Paraspeckle component 1 (PSPC1), Macaca fascicularis

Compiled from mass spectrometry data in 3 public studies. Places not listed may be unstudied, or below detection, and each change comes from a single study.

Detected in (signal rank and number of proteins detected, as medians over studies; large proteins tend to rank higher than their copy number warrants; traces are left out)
  cerebral cortex  #1300 of 5300 (1 study)
  spinal cord  #1900 of 5200 (1 study)
  liver  #3000 of 4300 (1 study)

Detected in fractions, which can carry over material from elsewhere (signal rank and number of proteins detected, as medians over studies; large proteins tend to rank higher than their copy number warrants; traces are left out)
  cerebral cortex, synaptosomes  #1000 of 7900 (1 study)